== Abitram (Protein Abitram), Rattus norvegicus [D4AE08] ==

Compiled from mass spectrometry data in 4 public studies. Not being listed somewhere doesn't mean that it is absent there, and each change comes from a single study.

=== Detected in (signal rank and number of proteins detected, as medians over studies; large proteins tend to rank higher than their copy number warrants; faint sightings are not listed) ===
PC12 cells  #2000 of 3900 (1 study)
thymus  #2200 of 3800 (1 study)
heart primordium  #4100 of 7200 (1 study)
INS-1E cells  #5200 of 10000 (1 study)
primitive heart tube  #4700 of 7100 (1 study)

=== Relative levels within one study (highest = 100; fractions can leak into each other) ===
fractions of INS-1E cells: cytoplasm 100, whole 58, membranes 30, nucleus 11

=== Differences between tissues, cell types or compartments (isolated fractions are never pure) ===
membrane fraction vs total lysate [Rattus norvegicus INS-1E cells]: 2.4× lower (n=3)
nucleus vs total lysate [Rattus norvegicus INS-1E cells]: 5.6× lower (n=3)